Chlorocebus sabaeus AP3B1, AP-3 complex subunit beta

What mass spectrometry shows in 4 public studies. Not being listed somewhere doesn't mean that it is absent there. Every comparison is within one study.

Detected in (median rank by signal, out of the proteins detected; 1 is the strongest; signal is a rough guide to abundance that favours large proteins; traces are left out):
* Vero E6 cells: rank 850 of 5100 (2 studies, 810 to 900)
* Vero E6 cells (Chlorocebus sabaeus with Severe acute respiratory syndrome coronavirus 2): rank 1100 of 4400 (3 studies, 790 to 1200)
* COS-7 cells: rank 1800 of 7900 (1 study)